# NP_001230622.1 (heterogeneous nuclear ribonucleoproteins C1/C2 isoform 1) in Sus scrofa

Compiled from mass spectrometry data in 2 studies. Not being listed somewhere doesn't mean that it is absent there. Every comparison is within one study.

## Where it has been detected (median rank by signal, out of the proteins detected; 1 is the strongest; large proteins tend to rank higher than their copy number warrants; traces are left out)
* skeletal muscle: no. 630 of 1400 (1 study)
* skeletal muscle (thigh): no. 740 of 1700 (1 study)
* skeletal muscle (upper arm): no. 740 of 1600 (1 study)

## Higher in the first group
* DMD exon 52 deletion vs wild type, younger than 1 week [skeletal muscle of domestic pigs]: 1.9-fold (n=4)